# Cep192 – Centrosomal protein 192, Rattus norvegicus

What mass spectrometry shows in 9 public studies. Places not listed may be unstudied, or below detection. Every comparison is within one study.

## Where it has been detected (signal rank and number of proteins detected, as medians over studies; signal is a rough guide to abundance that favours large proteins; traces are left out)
neurointermediate lobe of pituitary [no. 1000 of 7000 (1 study)]
heart primordium [no. 1400 of 7200 (1 study)]
right atrium [no. 1300 of 5700 (1 study)]
left atrium [no. 1400 of 5600 (1 study)]
right ventricle [no. 1500 of 5300 (1 study)]
primitive heart tube [no. 1900 of 7100 (1 study)]
kidney [no. 1800 of 6500 (2 studies, 600 to 3100)]
left ventricle [no. 1700 of 5400 (1 study)]
Sertoli cells [no. 2100 of 4400 (1 study)]
spermatocytes [no. 2200 of 4300 (1 study)]
heart left ventricle [no. 2000 of 3400 (1 study)]
PC12 cells [no. 2200 of 3600 (1 study)]
spermatids [no. 2600 of 4200 (1 study)]
testis [no. 3100 of 5600 (1 study)]
lung [no. 3100 of 5100 (1 study)]
bone marrow mesenchymal stromal cells [no. 4200 of 7300 (1 study)]